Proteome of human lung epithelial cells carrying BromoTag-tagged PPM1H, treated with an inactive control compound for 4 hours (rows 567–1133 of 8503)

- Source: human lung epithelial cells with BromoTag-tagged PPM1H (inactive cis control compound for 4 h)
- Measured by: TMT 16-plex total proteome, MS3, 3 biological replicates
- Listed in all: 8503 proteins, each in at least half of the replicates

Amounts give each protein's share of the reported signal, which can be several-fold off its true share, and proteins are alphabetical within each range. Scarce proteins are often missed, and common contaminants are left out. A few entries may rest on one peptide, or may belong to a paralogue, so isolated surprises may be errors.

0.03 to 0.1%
gene	description
AKR1C4	Aldo-keto reductase family 1 member C4
AP2B1	AP-2 complex subunit beta
ATP5PD	ATP synthase peripheral stalk subunit d, mitochondrial
CAD	Multifunctional protein CAD
CTNND1	Catenin delta-1
DDT	D-dopachrome decarboxylase
DLD	Dihydrolipoyl dehydrogenase, mitochondrial
DUT	Deoxyuridine 5'-triphosphate nucleotidohydrolase, mitochondrial
GRHPR	Glyoxylate reductase/hydroxypyruvate reductase
H2AC11	Histone H2A type 1
HADHB	Trifunctional enzyme subunit beta, mitochondrial
PDCD5	Programmed cell death protein 5
PPM1G	Protein phosphatase 1G
PPTC7	Protein phosphatase PTC7 homolog
PSMA1	Proteasome subunit alpha type-1
RPS27	Small ribosomal subunit protein eS27
RTRAF	RNA transcription, translation and transport factor protein
SEPTIN2	Septin-2
SEPTIN9	Septin-9
SLC1A5	Neutral amino acid transporter B(0)
SLIRP	SRA stem-loop-interacting RNA-binding protein, mitochondrial
SNRPA	U1 small nuclear ribonucleoprotein A
SUB1	Activated RNA polymerase II transcriptional coactivator p15
TFB2M	Dimethyladenosine transferase 2, mitochondrial
TLN1	Talin-1

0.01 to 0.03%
gene	protein_name
ABCC1	Multidrug resistance-associated protein 1
ABCC2	ATP-binding cassette sub-family C member 2
ABCD3	ATP-binding cassette sub-family D member 3
ABCE1	ATP-binding cassette sub-family E member 1
ACAA2	3-ketoacyl-CoA thiolase, mitochondrial
ACADVL	Very long-chain specific acyl-CoA dehydrogenase, mitochondrial
ACAT1	Acetyl-CoA acetyltransferase, mitochondrial
ACIN1	Apoptotic chromatin condensation inducer in the nucleus
ACO2	Aconitate hydratase, mitochondrial
ACOT1	Acyl-coenzyme A thioesterase 1
ACOT13	Acyl-coenzyme A thioesterase 13
ACOT8	Acyl-coenzyme A thioesterase 8
ACOT9	Acyl-coenzyme A thioesterase 9, mitochondrial
ACP1	Low molecular weight phosphotyrosine protein phosphatase
ACSL3	Fatty acid CoA ligase Acsl3
ACTR1A	Alpha-centractin
ADAR	Double-stranded RNA-specific adenosine deaminase
ADSS2	Adenylosuccinate synthetase isozyme 2
AGFG1	Arf-GAP domain and FG repeat-containing protein 1
AGPS	Alkyldihydroxyacetonephosphate synthase, peroxisomal
AHCYL1	S-adenosylhomocysteine hydrolase-like protein 1
AHNAK2	Protein AHNAK2
AIMP1	Aminoacyl tRNA synthase complex-interacting multifunctional protein 1
AIMP2	Aminoacyl tRNA synthase complex-interacting multifunctional protein 2
AK3	GTP:AMP phosphotransferase AK3, mitochondrial
ALCAM	CD166 antigen
ALDH18A1	Delta-1-pyrroline-5-carboxylate synthase
ALDH7A1	Alpha-aminoadipic semialdehyde dehydrogenase
ALDH9A1	4-trimethylaminobutyraldehyde dehydrogenase
ALDOC	Fructose-bisphosphate aldolase C
ALYREF	THO complex subunit 4
ANXA13	Annexin A13
API5	Apoptosis inhibitor 5
ARCN1	Coatomer subunit delta
ARF5	ADP-ribosylation factor 5
ARHGAP1	Rho GTPase-activating protein 1
ARL6IP5	PRA1 family protein 3
ARPC1B	Actin-related protein 2/3 complex subunit 1B
ARPC5	Actin-related protein 2/3 complex subunit 5
ATL3	Atlastin-3
ATP1A1	Sodium/potassium-transporting ATPase subunit alpha-1
ATP1B1	Sodium/potassium-transporting ATPase subunit beta-1
ATP2B1	Plasma membrane calcium-transporting ATPase 1
ATP5F1D	ATP synthase F(1) complex subunit delta, mitochondrial
ATP5MF	ATP synthase F(0) complex subunit f, mitochondrial
ATP5MG	ATP synthase F(0) complex subunit g, mitochondrial
ATP6V1A	V-type proton ATPase catalytic subunit A
ATP6V1E1	V-type proton ATPase subunit E 1
BANF1	Barrier-to-autointegration factor
BCAT2	Branched-chain-amino-acid aminotransferase, mitochondrial
BLVRA	Biliverdin reductase A
BRIX1	Ribosome biogenesis protein BRX1 homolog
BSG	Basigin
BTF3	Transcription factor BTF3
BUB3	Mitotic checkpoint protein BUB3
BZW2	eIF5-mimic protein 1
CA12	Carbonic anhydrase 12
CAMK2D	Calcium/calmodulin-dependent protein kinase type II subunit delta
CAND1	Cullin-associated NEDD8-dissociated protein 1
CAPG	Macrophage-capping protein
CAPRIN1	Caprin-1
CAPZA2	F-actin-capping protein subunit alpha-2
CARS1	Cysteine--tRNA ligase, cytoplasmic
CAVIN1	Caveolae-associated protein 1
CBR3	Carbonyl reductase [NADPH] 3
CBX5	Chromobox protein homolog 5
CCAR2	Cell cycle and apoptosis regulator protein 2
CCDC25	Coiled-coil domain-containing protein 25
CD59	CD59 glycoprotein
CDC37	Hsp90 co-chaperone Cdc37
CDC5L	Cell division cycle 5-like protein
CDH1	Cadherin-1
CDV3	Protein CDV3 homolog
CFL2	Cofilin-2
CHLSN	Protein cholesin
CHMP4B	Charged multivesicular body protein 4b
CISD2	CDGSH iron-sulfur domain-containing protein 2
CLIP1	CAP-Gly domain-containing linker protein 1
CLTB	Clathrin light chain B
CNBP	CCHC-type zinc finger nucleic acid binding protein
CNDP2	Cytosolic non-specific dipeptidase
CNN2	Calponin-2
CNOT10	CCR4-NOT transcription complex subunit 10
CNTN1	Contactin-1
COA3	Cytochrome c oxidase assembly factor 3 homolog, mitochondrial
COMT	Catechol O-methyltransferase
COPE	Coatomer subunit epsilon
COPG1	Coatomer subunit gamma-1
CORO1B	Coronin-1B
COX6B1	Cytochrome c oxidase subunit 6B1
COX7A2	Cytochrome c oxidase subunit 7A2, mitochondrial
CPNE1	Copine-1
CPS1	Carbamoyl-phosphate synthase [ammonia], mitochondrial
CPSF6	Cleavage and polyadenylation specificity factor subunit 6
CSNK2A1	Casein kinase II subunit alpha
CSNK2B	Casein kinase II subunit beta
CTPS1	CTP synthase 1
CTSB	Cathepsin B
CTSC	Dipeptidyl peptidase 1
CTSZ	Cathepsin Z
CYB5A	Cytochrome b5
CYP24A1	1,25-dihydroxyvitamin D(3) 24-hydroxylase, mitochondrial
DAD1	Dolichyl-diphosphooligosaccharide--protein glycosyltransferase subunit DAD1
DAZAP1	DAZ-associated protein 1
DCTN2	Dynactin subunit 2
DDB1	DNA damage-binding protein 1
DDX1	ATP-dependent RNA helicase DDX1
DDX18	ATP-dependent RNA helicase DDX18
DDX6	Probable ATP-dependent RNA helicase DDX6
DECR1	2,4-dienoyl-CoA reductase [(3E)-enoyl-CoA-producing], mitochondrial
DEK	Protein DEK
DENR	Density-regulated protein
DKC1	H/ACA ribonucleoprotein complex subunit DKC1
DLAT	Dihydrolipoyllysine-residue acetyltransferase component of pyruvate dehydrogenase complex, mitochondrial
DLST	Dihydrolipoyllysine-residue succinyltransferase component of 2-oxoglutarate dehydrogenase complex, mitochondrial
DNAJA2	DnaJ homolog subfamily A member 2
DNAJB11	DnaJ homolog subfamily B member 11
DNM1	Dynamin-1
DNM1L	Dynamin-1-like protein
DPP3	Dipeptidyl peptidase 3
DRG1	Developmentally-regulated GTP-binding protein 1
DSG2	Desmoglein-2
DSP	Desmoplakin
DTYMK	Thymidylate kinase
DYNC1I2	Cytoplasmic dynein 1 intermediate chain 2
EBNA1BP2	Probable rRNA-processing protein EBP2
ECHDC1	Ethylmalonyl-CoA decarboxylase
ECHS1	Enoyl-CoA hydratase, mitochondrial
EDF1	Endothelial differentiation-related factor 1
EEA1	Early endosome antigen 1
EEF1E1	Eukaryotic translation elongation factor 1 epsilon-1
EFTUD2	116 kDa U5 small nuclear ribonucleoprotein component
EHD1	EH domain-containing protein 1
EIF1	Eukaryotic translation initiation factor 1
EIF1AX	Eukaryotic translation initiation factor 1A, X-chromosomal
EIF2A	Eukaryotic translation initiation factor 2A
EIF2AK2	Interferon-induced, double-stranded RNA-activated protein kinase
EIF2S2	Eukaryotic translation initiation factor 2 subunit 2
EIF3B	Eukaryotic translation initiation factor 3 subunit B
EIF3D	Eukaryotic translation initiation factor 3 subunit D
EIF3G	Eukaryotic translation initiation factor 3 subunit G
EIF3I	Eukaryotic translation initiation factor 3 subunit I
EIF3J	Eukaryotic translation initiation factor 3 subunit J
EIF3K	Eukaryotic translation initiation factor 3 subunit K
EIF3L	Eukaryotic translation initiation factor 3 subunit L
EIF3M	Eukaryotic translation initiation factor 3 subunit M
EIF4E	Eukaryotic translation initiation factor 4E
EIF4G2	Eukaryotic translation initiation factor 4 gamma 2
EIF5	Eukaryotic translation initiation factor 5
ELAVL1	ELAV-like protein 1
ELOB	Elongin-B
EMG1	Ribosomal RNA small subunit methyltransferase NEP1
ERGIC1	Endoplasmic reticulum-Golgi intermediate compartment protein 1
ERH	Enhancer of rudimentary homolog
ERLIN1	Erlin-1
ERO1A	ERO1-like protein alpha
ERP44	Endoplasmic reticulum resident protein 44
ESD	S-formylglutathione hydrolase
ETF1	Eukaryotic peptide chain release factor subunit 1
ETHE1	Persulfide dioxygenase ETHE1, mitochondrial
EWSR1	RNA-binding protein EWS
FARSA	Phenylalanine--tRNA ligase alpha subunit
FAU	Ubiquitin-like FUBI-ribosomal protein eS30 fusion protein
FEN1	Flap endonuclease 1
FKBP8	Peptidyl-prolyl cis-trans isomerase FKBP8
FLII	Protein flightless-1 homolog
FTL	Ferritin light chain
FUBP3	Far upstream element-binding protein 3
GALE	UDP-glucose 4-epimerase
GART	Trifunctional purine biosynthetic protein adenosine-3
GCLC	Glutamate--cysteine ligase catalytic subunit
GCN1	Stalled ribosome sensor GCN1
GFPT1	Glutamine--fructose-6-phosphate aminotransferase [isomerizing] 1
GLO1	Lactoylglutathione lyase
GLRX	Glutaredoxin-1
GLRX3	Glutaredoxin-3
GMDS	GDP-mannose 4,6 dehydratase
GMPS	GMP synthase [glutamine-hydrolyzing]
GNAS	Guanine nucleotide-binding protein G(s) subunit alpha isoforms XLas
GNB2	Guanine nucleotide-binding protein G(I)/G(S)/G(T) subunit beta-2
GNG12	Guanine nucleotide-binding protein G(I)/G(S)/G(O) subunit gamma-12
GNL3	Guanine nucleotide-binding protein-like 3
GNPNAT1	Glucosamine 6-phosphate N-acetyltransferase
GOLGA4	Golgin subfamily A member 4
GPD2	Glycerol-3-phosphate dehydrogenase, mitochondrial
GPS1	COP9 signalosome complex subunit 1
GSPT1	Eukaryotic peptide chain release factor GTP-binding subunit ERF3A
GSS	Glutathione synthetase
GSTK1	Glutathione S-transferase kappa 1
GTF2I	General transcription factor II-I
H1-4	Histone H1.4
HACD3	Very-long-chain (3R)-3-hydroxyacyl-CoA dehydratase 3
HADH	Hydroxyacyl-coenzyme A dehydrogenase, mitochondrial
HARS1	Histidine--tRNA ligase, cytoplasmic
HDAC1	Histone deacetylase 1
HDLBP	Vigilin
HERC1	Probable E3 ubiquitin-protein ligase HERC1
HEXB	Beta-hexosaminidase subunit beta
HEXIM1	Protein HEXIM1
HGD	Homogentisate 1,2-dioxygenase
HKDC1	Hexokinase HKDC1
HM13	Signal peptide peptidase
HMGA1	High mobility group protein HMG-I/HMG-Y
HMGN1	Non-histone chromosomal protein HMG-14
HNRNPDL	Heterogeneous nuclear ribonucleoprotein D-like
HNRNPUL1	Heterogeneous nuclear ribonucleoprotein U-like protein 1
HNRNPUL2	Heterogeneous nuclear ribonucleoprotein U-like protein 2
HPCAL1	Hippocalcin-like protein 1
HPRT1	Hypoxanthine-guanine phosphoribosyltransferase
HSD17B11	Estradiol 17-beta-dehydrogenase 11
HSD17B12	Very-long-chain 3-oxoacyl-CoA reductase
HSD17B4	Peroxisomal multifunctional enzyme type 2
HSDL2	Hydroxysteroid dehydrogenase-like protein 2
HSPA2	Heat shock-related 70 kDa protein 2
HSPH1	Heat shock protein 105 kDa
HTATIP2	Protein HTATIP2
HYOU1	Hypoxia up-regulated protein 1
IARS1	Isoleucine--tRNA ligase, cytoplasmic
IARS2	Isoleucine--tRNA ligase, mitochondrial
IDE	Insulin-degrading enzyme
IDH3A	Isocitrate dehydrogenase [NAD] subunit alpha, mitochondrial
IDH3B	Isocitrate dehydrogenase [NAD] subunit beta, mitochondrial
ILF2	Interleukin enhancer-binding factor 2
IPO4	Importin-4
IPO5	Importin-5
IPO7	Importin-7
ITGA6	Integrin alpha-6
ITGAV	Integrin alpha-V
ITGB5	Integrin beta-5
ITPA	Inosine triphosphate pyrophosphatase
JPT1	Jupiter microtubule associated homolog 1
JPT2	Jupiter microtubule associated homolog 2
JUP	Junction plakoglobin
KDM4A	Lysine-specific demethylase 4A
KHDRBS1	KH domain-containing, RNA-binding, signal transduction-associated protein 1
KHSRP	Far upstream element-binding protein 2
KLHL6	Kelch-like protein 6
KPNA2	Importin subunit alpha-1
KTN1	Kinectin
LACTB2	Endoribonuclease LACTB2
LAMP2	Lysosome-associated membrane glycoprotein 2
LANCL1	Glutathione S-transferase LANCL1
LARS1	Leucine--tRNA ligase, cytoplasmic
LBR	Delta(14)-sterol reductase LBR
LETM1	Mitochondrial proton/calcium exchanger protein
LMAN1	Protein ERGIC-53
LMNB2	Lamin-B2
LONP1	Lon protease homolog, mitochondrial
LRRC47	Leucine-rich repeat-containing protein 47
LRRFIP1	Leucine-rich repeat flightless-interacting protein 1
LUC7L2	Putative RNA-binding protein Luc7-like 2
MACF1	Microtubule-actin cross-linking factor 1, isoforms 1/2/3/4/5
MAGOHB	Protein mago nashi homolog 2
MAGT1	Dolichyl-diphosphooligosaccharide--protein glycosyltransferase subunit MAGT1
MANF	Mesencephalic astrocyte-derived neurotrophic factor
MAP2K2	Dual specificity mitogen-activated protein kinase kinase 2
MAP4	Microtubule-associated protein 4
MAPK1	Mitogen-activated protein kinase 1
MARCKS	Myristoylated alanine-rich C-kinase substrate
MARS1	Methionine--tRNA ligase, cytoplasmic
MCM2	DNA replication licensing factor MCM2
MCM3	DNA replication licensing factor MCM3
MCM4	DNA replication licensing factor MCM4
MCM5	DNA replication licensing factor MCM5
MELTF	Melanotransferrin
METAP2	Methionine aminopeptidase 2
MIF	Macrophage migration inhibitory factor
MISP	Mitotic interactor and substrate of PLK1
MKI67	Proliferation marker protein Ki-67
MLEC	Malectin
MLPH	Melanophilin
MPST	3-mercaptopyruvate sulfurtransferase
MRPL12	Large ribosomal subunit protein bL12m
MRPL13	Large ribosomal subunit protein uL13m
MTCH2	Mitochondrial carrier homolog 2
MTDH	Protein LYRIC
MTHFD2	Bifunctional methylenetetrahydrofolate dehydrogenase/cyclohydrolase, mitochondrial
MYBBP1A	Myb-binding protein 1A
MYDGF	Myeloid-derived growth factor
MYG1	MYG1 exonuclease
MYL12B	Myosin regulatory light chain 12B
MYO1B	Unconventional myosin-Ib
MYO1C	Unconventional myosin-Ic
MYOF	Myoferlin
NAA15	N-alpha-acetyltransferase 15, NatA auxiliary subunit
NABP2	SOSS complex subunit B1
NAMPT	Nicotinamide phosphoribosyltransferase
NANS	N-acetylneuraminate-9-phosphate synthase
NAP1L4	Nucleosome assembly protein 1-like 4
NAPA	Alpha-soluble NSF attachment protein
NASP	Nuclear autoantigenic sperm protein
NAXE	NAD(P)H-hydrate epimerase
NCLN	BOS complex subunit NCLN
NDUFA13	NADH dehydrogenase [ubiquinone] 1 alpha subcomplex subunit 13
NDUFA9	NADH dehydrogenase [ubiquinone] 1 alpha subcomplex subunit 9, mitochondrial
NDUFB10	NADH dehydrogenase [ubiquinone] 1 beta subcomplex subunit 10
NDUFS1	NADH-ubiquinone oxidoreductase 75 kDa subunit, mitochondrial
NDUFS5	NADH dehydrogenase [ubiquinone] iron-sulfur protein 5
NDUFS7	NADH dehydrogenase [ubiquinone] iron-sulfur protein 7, mitochondrial
NEDD8	Ubiquitin-like protein NEDD8
NIBAN2	Protein Niban 2
NIPSNAP2	Protein NipSnap homolog 2
NIT2	Omega-amidase NIT2
NMT1	Glycylpeptide N-tetradecanoyltransferase 1
NOL11	Nucleolar protein 11
NOP16	Nucleolar protein 16
NOP2	28S rRNA (cytosine(4447)-C(5))-methyltransferase
NOP56	Nucleolar protein 56
NPEPPS	Puromycin-sensitive aminopeptidase
NPTN	Neuroplastin
NR2C2	Nuclear receptor subfamily 2 group C member 2
NSDHL	Sterol-4-alpha-carboxylate 3-dehydrogenase, decarboxylating
NSFL1C	NSFL1 cofactor p47
NUCB1	Nucleobindin-1
NUCKS1	Nuclear ubiquitous casein and cyclin-dependent kinase substrate 1
NUDT21	Cleavage and polyadenylation specificity factor subunit 5
NUMA1	Nuclear mitotic apparatus protein 1
OCIAD1	OCIA domain-containing protein 1
OCIAD2	OCIA domain-containing protein 2
OGDH	2-oxoglutarate dehydrogenase complex component E1
OSTC	Oligosaccharyltransferase complex subunit OSTC
PAFAH1B1	Platelet-activating factor acetylhydrolase IB subunit beta
PAFAH1B3	Platelet-activating factor acetylhydrolase IB subunit alpha1
PBK	Lymphokine-activated killer T-cell-originated protein kinase
PCK2	Phosphoenolpyruvate carboxykinase [GTP], mitochondrial
PCMT1	Protein-L-isoaspartate(D-aspartate) O-methyltransferase
PDAP1	28 kDa heat- and acid-stable phosphoprotein
PDCD10	Programmed cell death protein 10
PDCD6	Programmed cell death protein 6
PDLIM1	PDZ and LIM domain protein 1
PDLIM5	PDZ and LIM domain protein 5
PDXK	Pyridoxal kinase
PEPD	Xaa-Pro dipeptidase
PES1	Pescadillo homolog
PFDN1	Prefoldin subunit 1
PFDN2	Prefoldin subunit 2
PFDN6	Prefoldin subunit 6
PFKM	ATP-dependent 6-phosphofructokinase, muscle type
PFN2	Profilin-2
PGAM5	Serine/threonine-protein phosphatase PGAM5, mitochondrial
PGLS	6-phosphogluconolactonase
PGM1	Phosphoglucomutase-1
PGRMC1	Membrane-associated progesterone receptor component 1
PGRMC2	Membrane-associated progesterone receptor component 2
PHPT1	14 kDa phosphohistidine phosphatase
PLIN3	Perilipin-3
PLP2	Proteolipid protein 2
PLS1	Plastin-1
PON2	Serum paraoxonase/arylesterase 2
POR	NADPH--cytochrome P450 reductase
PPA2	Inorganic pyrophosphatase 2, mitochondrial
PPID	Peptidyl-prolyl cis-trans isomerase D
PPIF	Peptidyl-prolyl cis-trans isomerase F, mitochondrial
PPME1	Protein phosphatase methylesterase 1
PPP1CA	Serine/threonine-protein phosphatase PP1-alpha catalytic subunit
PPP2CA	Serine/threonine-protein phosphatase 2A catalytic subunit alpha isoform
PRKAR1A	cAMP-dependent protein kinase type I-alpha regulatory subunit
PRMT7	Protein arginine N-methyltransferase 7
PRPF19	Pre-mRNA-processing factor 19
PRPF40A	Pre-mRNA-processing factor 40 homolog A
PRPF8	Pre-mRNA-processing-splicing factor 8
PRPS1	Ribose-phosphate pyrophosphokinase 1
PRRC1	Protein PRRC1
PSMA2	Proteasome subunit alpha type-2
PSMA5	Proteasome subunit alpha type-5
PSMB4	Proteasome subunit beta type-4
PSMB6	Proteasome subunit beta type-6
PSMC1	26S proteasome regulatory subunit 4
PSMC2	26S proteasome regulatory subunit 7
PSMC4	26S proteasome regulatory subunit 6B
PSMC5	26S proteasome regulatory subunit 8
PSMD1	26S proteasome non-ATPase regulatory subunit 1
PSMD12	26S proteasome non-ATPase regulatory subunit 12
PSMD13	26S proteasome non-ATPase regulatory subunit 13
PSMD14	26S proteasome non-ATPase regulatory subunit 14
PSMD2	26S proteasome non-ATPase regulatory subunit 2
PSMD3	26S proteasome non-ATPase regulatory subunit 3
PSMD4	26S proteasome non-ATPase regulatory subunit 4
PSMD8	26S proteasome non-ATPase regulatory subunit 8
PSME2	Proteasome activator complex subunit 2
PSME3	Proteasome activator complex subunit 3
PSME4	Proteasome activator complex subunit 4
PTPN11	Tyrosine-protein phosphatase non-receptor type 11
PTRH2	Peptidyl-tRNA hydrolase 2, mitochondrial
PUF60	Poly(U)-binding-splicing factor PUF60
QARS1	Glutamine--tRNA ligase
RAB27B	Ras-related protein Rab-27B
RAB2A	Ras-related protein Rab-2A
RAB35	Ras-related protein Rab-35
RAB7A	Ras-related protein Rab-7a
RAC1	Ras-related C3 botulinum toxin substrate 1
RAD23B	UV excision repair protein RAD23 homolog B
RAP1B	Ras-related protein Rap-1b
RBBP7	Histone-binding protein RBBP7
RBM14	RNA-binding protein 14
RBM3	RNA-binding protein 3
RBM39	RNA-binding protein 39
RBM8A	RNA-binding protein 8A
RECQL	ATP-dependent DNA helicase Q1
REEP5	Receptor expression-enhancing protein 5
RMDN3	Regulator of microtubule dynamics protein 3
RNH1	Ribonuclease inhibitor
RNPEP	Aminopeptidase B
RNPS1	RNA-binding protein with serine-rich domain 1
RPL35	Large ribosomal subunit protein uL29
RPL36AL	Ribosomal protein eL42-like
RPL37A	Large ribosomal subunit protein eL43
RPL38	Large ribosomal subunit protein eL38
RPL39	Large ribosomal subunit protein eL39
RPS15	Small ribosomal subunit protein uS19
RPS17	Small ribosomal subunit protein eS17
RPS24	Small ribosomal subunit protein eS24
RPS26	Small ribosomal subunit protein eS26
RRM1	Ribonucleoside-diphosphate reductase large subunit
RRP12	RRP12-like protein
RTCB	RNA-splicing ligase RtcB homolog
RTN3	Reticulon-3
S100A16	Protein S100-A16
SAE1	SUMO-activating enzyme subunit 1
SAFB2	Scaffold attachment factor B2
SAP18	Histone deacetylase complex subunit SAP18
SARNP	SAP domain-containing ribonucleoprotein
SCP2	Sterol carrier protein 2
SDHB	Succinate dehydrogenase [ubiquinone] iron-sulfur subunit, mitochondrial
SEC11A	Signal peptidase complex catalytic subunit SEC11A
SEC13	Protein SEC13 homolog
SEC22B	Vesicle-trafficking protein SEC22b
SEC31A	Protein transport protein Sec31A
SEPTIN11	Septin-11
SEPTIN7	Septin-7
SERPINB6	Serpin B6
SERPINH1	Serpin H1
SF1	Splicing factor 1
SF3A1	Splicing factor 3A subunit 1
SF3A3	Splicing factor 3A subunit 3
SF3B1	Splicing factor 3B subunit 1
SF3B2	Splicing factor 3B subunit 2
SF3B6	Splicing factor 3B subunit 6
SFXN1	Sideroflexin-1
SH3BGRL	Adapter SH3BGRL
SKIC8	Superkiller complex protein 8
SKP1	S-phase kinase-associated protein 1
SLC12A2	Solute carrier family 12 member 2
SLC25A12	Electrogenic aspartate/glutamate antiporter SLC25A12, mitochondrial
SLC25A13	Electrogenic aspartate/glutamate antiporter SLC25A13, mitochondrial
SLC7A11	Cystine/glutamate transporter
SMAP	Small acidic protein
SMARCA5	SWI/SNF-related matrix-associated actin-dependent regulator of chromatin subfamily A member 5
SMARCC2	SWI/SNF complex subunit SMARCC2
SMC2	Structural maintenance of chromosomes protein 2
SMS	Spermine synthase
SNAPIN	SNARE-associated protein Snapin
SNRNP200	U5 small nuclear ribonucleoprotein 200 kDa helicase
SNRPA1	U2 small nuclear ribonucleoprotein A'
SNRPB2	U2 small nuclear ribonucleoprotein B''
SNRPD1	Small nuclear ribonucleoprotein Sm D1
SNRPD2	Small nuclear ribonucleoprotein Sm D2
SNRPE	Small nuclear ribonucleoprotein E
SNU13	NHP2-like protein 1
SNX6	Sorting nexin-6
SOD2	Superoxide dismutase [Mn], mitochondrial
SPCS2	Signal peptidase complex subunit 2
SPG7	Mitochondrial inner membrane m-AAA protease component paraplegin
SPR	Sepiapterin reductase
SQOR	Sulfide:quinone oxidoreductase, mitochondrial
SRP14	Signal recognition particle 14 kDa protein
SRP54	Signal recognition particle subunit SRP54
SRP68	Signal recognition particle subunit SRP68
SRSF4	Serine/arginine-rich splicing factor 4
SRSF9	Serine/arginine-rich splicing factor 9
SRXN1	Sulfiredoxin-1
SSR1	Translocon-associated protein subunit alpha
SSR4	Translocon-associated protein subunit delta
SSRP1	FACT complex subunit SSRP1
STAT1	Signal transducer and activator of transcription 1-alpha/beta
STK26	Serine/threonine-protein kinase 26
STOML2	Stomatin-like protein 2, mitochondrial
STRAP	Serine-threonine kinase receptor-associated protein
STT3B	Dolichyl-diphosphooligosaccharide--protein glycosyltransferase subunit STT3B
SUCLG2	Succinate--CoA ligase [GDP-forming] subunit beta, mitochondrial
SUGT1	Protein SGT1 homolog
SULT1A3	Sulfotransferase 1A3
SUMO1	Small ubiquitin-related modifier 1
SYAP1	Synapse-associated protein 1
SYNGR2	Synaptogyrin-2
TCEA1	Transcription elongation factor A protein 1
TCOF1	Treacle protein
TECR	Very-long-chain enoyl-CoA reductase
TFG	Protein TFG
TFRC	Transferrin receptor protein 1
THRAP3	Thyroid hormone receptor-associated protein 3
TIMM13	Mitochondrial import inner membrane translocase subunit Tim13
TIMM50	Mitochondrial import inner membrane translocase subunit TIM50
TKFC	Triokinase/FMN cyclase
TM9SF2	Transmembrane 9 superfamily member 2
TMCO1	Calcium load-activated calcium channel
TMED7	Transmembrane emp24 domain-containing protein 7
TMEM131	Transmembrane protein 131
TMEM33	Transmembrane protein 33
TMPO	Lamina-associated polypeptide 2, isoform alpha
TMX1	Thioredoxin-related transmembrane protein 1
TNKS1BP1	182 kDa tankyrase-1-binding protein
TNPO1	Transportin-1
TOMM70	Mitochondrial import receptor subunit TOM70
TOP1	DNA topoisomerase 1
TOP2A	DNA topoisomerase 2-alpha
TPD52L1	Tumor protein D53
TPD52L2	Tumor protein D54
TPM1	Tropomyosin alpha-1 chain
TPP1	Tripeptidyl-peptidase 1
TRAP1	Heat shock protein 75 kDa, mitochondrial
TRMT112	Multifunctional methyltransferase subunit TRM112-like protein
TSN	Translin
TST	Thiosulfate sulfurtransferase
TXNDC12	Thioredoxin domain-containing protein 12
TXNDC17	Thioredoxin domain-containing protein 17
TXNDC5	Thioredoxin domain-containing protein 5
U2AF1	Splicing factor U2AF 35 kDa subunit
UBA2	SUMO-activating enzyme subunit 2
UBE2D2	Ubiquitin-conjugating enzyme E2 D2
UBE2I	SUMO-conjugating enzyme UBC9
UBE2L3	Ubiquitin-conjugating enzyme E2 L3
UGGT1	UDP-glucose:glycoprotein glucosyltransferase 1
UGP2	UTP--glucose-1-phosphate uridylyltransferase
UQCRH	Cytochrome b-c1 complex subunit 6, mitochondrial
UQCRQ	Cytochrome b-c1 complex subunit 8
USP14	Ubiquitin carboxyl-terminal hydrolase 14
USP5	Ubiquitin carboxyl-terminal hydrolase 5
UTP20	Small subunit processome component 20 homolog
UTS2	Urotensin-2
VAPA	Vesicle-associated membrane protein-associated protein A
VARS1	Valine--tRNA ligase
VIL1	Villin-1
VPS26A	Vacuolar protein sorting-associated protein 26A
VPS29	Vacuolar protein sorting-associated protein 29
VPS35	Vacuolar protein sorting-associated protein 35
WARS1	Tryptophan--tRNA ligase, cytoplasmic
XPO1	Exportin-1
YARS1	Tyrosine--tRNA ligase, cytoplasmic
YBX3	Y-box-binding protein 3
YWHAH	14-3-3 protein eta
ZMPSTE24	CAAX prenyl protease 1 homolog